Title: Casp14 Caspase-14 in Mus musculus [O89094]

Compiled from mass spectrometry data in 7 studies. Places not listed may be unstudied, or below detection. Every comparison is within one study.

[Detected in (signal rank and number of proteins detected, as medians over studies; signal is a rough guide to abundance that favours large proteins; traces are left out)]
forepaw  no. 360 of 3500 (1 study)
skin  no. 390 of 2700 (3 studies, 250 to 770)
back skin  no. 460 of 3600 (1 study)
tear fluid  no. 420 of 1100 (1 study)
saliva  no. 890 of 2700 (1 study)

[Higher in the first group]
back skin of adult mice; imiquimod with vehicle gel vs vehicle gel only: 1.9× (n=6)